# Lipids in plasma of rats on a low-fat control diet before a meal, positive-ion LC-MS [1-205 of 410]

Rats were kept on a low-fat control diet, and blood was taken by cardiac puncture before they were given a single meal. Plasma lipids were extracted with a methyl-tert-butyl ether (Matyash) method and measured by reversed-phase LC-MS in positive ion mode. This mode detects triacylglycerols, phosphatidylcholines, cholesteryl esters and sphingomyelins well, but ionizes some other phospholipid classes poorly.

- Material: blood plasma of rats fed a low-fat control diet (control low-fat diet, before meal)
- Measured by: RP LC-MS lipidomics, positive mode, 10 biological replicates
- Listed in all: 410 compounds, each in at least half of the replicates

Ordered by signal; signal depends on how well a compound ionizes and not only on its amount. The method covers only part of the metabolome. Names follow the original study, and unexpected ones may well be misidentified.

| rank | metabolite |
| --- | --- |
| 1 | PC 38:4 |
| 2 | PC 16:0_18:2 |
| 3 | TG 52:3 |
| 4 | TG 52:2 |
| 5 | TG 52:4 |
| 6 | PC 38:6 |
| 7 | PC 38:5 |
| 8 | CE 20:4 |
| 9 | PC 16:0_18:1 |
| 10 | TG 50:2 |
| 11 | TG 50:3 |
| 12 | PC 40:6 |
| 13 | TG 54:4 |
| 14 | LPC 18:0 |
| 15 | TG 54:3 |
| 16 | TG 56:7 |
| 17 | TG 50:1 |
| 18 | TG 54:6 |
| 19 | TG 16:0_18:0_18:2 |
| 20 | TG 54:5 |
| 21 | LPC 20:4 |
| 22 | TG 56:8 |
| 23 | LPC 18:2 |
| 24 | TG 52:5 |
| 25 | CE 18:2 |
| 26 | TG 56:6 |
| 27 | TG 16:0_18:0_18:1 |
| 28 | PC 18:0_18:1 |
| 29 | TG 18:1_18:2_18:3 |
| 30 | SM 42:2;O2 |
| 31 | TG 18:0_18:1_18:2 |
| 32 | TG 16:0_18:0_20:2 |
| 33 | PC 16:0_16:1 |
| 34 | PC 38:3 |
| 35 | TG 48:2 |
| 36 | PC 40:7 |
| 37 | LPC 18:1 |
| 38 | TG 50:4 |
| 39 | TG 48:1 |
| 40 | PC 16:0_16:0 |
| 41 | TG 54:2 |
| 42 | SM 42:1;O2 |
| 43 | TG 52:1 |
| 44 | TG 58:9 |
| 45 | TG 56:5 |
| 46 | TG 18:1_18:2_18:2 |
| 47 | CE 18:1 |
| 48 | TG 16:0_18:2_22:4 |
| 49 | TG 16:0_16:0_20:4 |
| 50 | PC O-16:0_20:4 |
| 51 | CE 22:6 |
| 52 | PC 16:1_20:4 |
| 53 | PC 40:5 |
| 54 | TG 16:1_18:1_18:2 |
| 55 | TG 16:0_18:1_20:3 |
| 56 | PC 37:4 |
| 57 | PC 16:0_18:0 |
| 58 | TG 51:3 |
| 59 | SM 42:3;O2 |
| 60 | TG 58:8 |
| 61 | TG 18:1_18:2_22:4 |
| 62 | TG 51:2 |
| 63 | TG 48:3 |
| 64 | TG 52:6 |
| 65 | TG 18:1_18:2_20:2 |
| 66 | TG 18:1_20:1_18:2 |
| 67 | TG 48:0 |
| 68 | TG 54:7 |
| 69 | PC 35:4 |
| 70 | TG 18:1_18:2_20:3 |
| 71 | TG 18:0_18:0_18:1 |
| 72 | PI 38:4 |
| 73 | TG 58:10 |
| 74 | TG 18:1_18:1_20:1 |
| 75 | ST 27:1;O |
| 76 | LPC 22:6 |
| 77 | CE 22:4 |
| 78 | LPC 16:1 |
| 79 | PC 14:0_20:4 |
| 80 | PC 20:4_20:4 |
| 81 | TG 56:9 |
| 82 | TG 18:0_18:1_20:1 |
| 83 | CE 20:2 |
| 84 | TG 16:0_16:0_22:6 |
| 85 | TG 53:3 |
| 86 | PC 14:0_18:2 |
| 87 | TG 56:3 |
| 88 | PC 17:0_18:2 |
| 89 | PC O-18:1_16:0 |
| 90 | TG 58:6 |
| 91 | TG 46:1 |
| 92 | TG 53:4 |
| 93 | SM 41:1;O2 |
| 94 | TG 49:2 |
| 95 | TG 50:0 |
| 96 | TG 16:1_18:2_22:4 |
| 97 | SM with a 24:1 acyl chain |
| 98 | TG 16:0_18:1_16:3 |
| 99 | SM 40:2;O2 |
| 100 | TG 16:0_18:0_18:0 |
| 101 | PC P-36:4 or PC O-36:5 |
| 102 | PC 36:2 |
| 103 | CE 16:1 |
| 104 | PC 18:0_20:2 |
| 105 | PE 36:1 |
| 106 | CE 20:5 |
| 107 | PC 36:5 |
| 108 | CE 20:3 |
| 109 | TG 51:4 |
| 110 | TG 46:2 |
| 111 | SE 29:1/20:4 |
| 112 | TG 49:1 |
| 113 | PC 16:0_14:0 |
| 114 | TG 18:1_18:2_22:6 |
| 115 | SM 34:2;O2 |
| 116 | Cer 18:1;O2/24:0 |
| 117 | PC 18:0_22:4 |
| 118 | PC 15:0_18:2 |
| 119 | PC 36:1 |
| 120 | PC 18:0_18:0 |
| 121 | TG 60:11 |
| 122 | CE 16:0 |
| 123 | TG 16:1_18:2_20:5 |
| 124 | PC 16:1_22:6 |
| 125 | LPC 20:3/0:0 |
| 126 | TG 50:5 |
| 127 | TG 53:2 |
| 128 | PC O-16:0_16:0 |
| 129 | TG 54:1 |
| 130 | DG 18:1_18:2 |
| 131 | TG 18:1_20:3_22:6 |
| 132 | SE 29:1/18:1 |
| 133 | PC P-38:3 or PC O-38:4 |
| 134 | PC 18:2_24:6 |
| 135 | PE 18:0_20:4 |
| 136 | TG 18:0_18:1_22:6 |
| 137 | SM 36:2;O2 |
| 138 | PC 42:10 |
| 139 | TG 16:0_20:4_22:6 |
| 140 | TG 51:1 |
| 141 | TG 53:5 |
| 142 | PC 16:0_22:6 |
| 143 | PC 34:3 |
| 144 | PC P-38:5 or PC O-38:6 |
| 145 | PC 39:4 |
| 146 | TG 20:4_20:4_20:4 |
| 147 | TG 46:0 |
| 148 | TG 18:2_18:3_22:6 |
| 149 | TG 52:0 |
| 150 | PC 35:1 |
| 151 | TG 49:3 |
| 152 | ST 28:1;O |
| 153 | DG 36:4 |
| 154 | PI 40:6 |
| 155 | TG 56:2 |
| 156 | PC 42:7 |
| 157 | DG 36:2 |
| 158 | SM 34:0;O2 |
| 159 | CE 18:3 |
| 160 | PC P-40:6 or PC O-40:7 |
| 161 | TG 18:1_18:2_22:0 |
| 162 | TG 16:0_22:4_22:5 |
| 163 | TG 18:1_20:4_22:6 |
| 164 | ST 29:1;O |
| 165 | DG 34:2 |
| 166 | TG 18:0_18:1_20:0 |
| 167 | PC 37:3 |
| 168 | CE 24:6 |
| 169 | PC 20:0_20:4 |
| 170 | SM 41:2;O2 |
| 171 | TG 18:1_18:1_18:2 |
| 172 | TG 14:0_18:2_20:5 |
| 173 | TG 47:1 |
| 174 | PC 19:0_18:2 |
| 175 | TG 48:4 |
| 176 | DG 38:5 |
| 177 | TG 58:1 |
| 178 | LPC 15:0 |
| 179 | TG 19:0_18:1_18:1 |
| 180 | PC O-16:0_18:2 |
| 181 | DG 36:3 |
| 182 | TG 60:2 |
| 183 | PC 31:0 |
| 184 | TG 17:1_18:2_18:2 |
| 185 | TG 58:3 |
| 186 | TG 46:3 |
| 187 | TG 56:4 |
| 188 | LPC 14:0 |
| 189 | TG 58:2 |
| 190 | SM 18:0;O2/15:1 |
| 191 | PC P-38:4 or PC O-38:5 |
| 192 | DG 34:1 |
| 193 | TG 18:1_20:1_20:2 |
| 194 | LPC 17:0 |
| 195 | TG 56:1 |
| 196 | TG 55:3 |
| 197 | TG 15:0_16:0_16:0 |
| 198 | TG 56:10 |
| 199 | TG 44:1 |
| 200 | CAR 16:0 |
| 201 | Cer 18:1;O2/22:0 |
| 202 | CE 22:5 |
| 203 | TG 54:8 |
| 204 | PC 30:1 |
| 205 | TG 49:0 |

Arachidonate-rich PC 38:4, PC 16:0_18:2 and triacylglycerols of 50 to 54 carbons lead the list. Cholesteryl arachidonate (CE 20:4) outranks cholesteryl linoleate, as is typical of rat plasma. Ranks reflect signal intensity, which differs between lipid classes in positive mode.